**CEMIP, Cell migration inducing hyaluronidase 1 in Bos taurus**

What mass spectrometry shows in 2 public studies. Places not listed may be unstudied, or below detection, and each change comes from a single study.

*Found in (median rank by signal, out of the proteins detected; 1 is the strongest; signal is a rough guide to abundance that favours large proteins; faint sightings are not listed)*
- embryo; rank 150 of 1700 (1 study)
- myoblasts; rank 2500 of 4800 (1 study)

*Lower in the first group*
- blastocyst vs 8-12 cell stage, in pools of 4 in vivo-developed embryos from Holstein donor cows: 2.1x (n=4)
- conventional differentiation medium vs undifferentiated myoblasts in myoblast medium, in primary bovine myoblast lines derived from skeletal muscle and expanded in culture: 2.7x (n=2)